**Rattus norvegicus Insulin-like peptide INSL6 (Insl6) [Q9WV41]**

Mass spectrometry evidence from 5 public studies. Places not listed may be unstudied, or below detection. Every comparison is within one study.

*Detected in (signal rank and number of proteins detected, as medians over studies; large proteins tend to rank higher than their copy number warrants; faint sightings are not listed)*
- testis | no. 840 of 3000 (4 studies, 680 to 2900)
- spermatids | no. 2500 of 4200 (1 study)
- spermatocytes | no. 2900 of 4300 (1 study)

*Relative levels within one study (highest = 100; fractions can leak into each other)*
- testis 100

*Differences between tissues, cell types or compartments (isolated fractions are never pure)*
- Rattus norvegicus | testis vs liver, both fresh frozen | quantified only in testis frozen (n=4)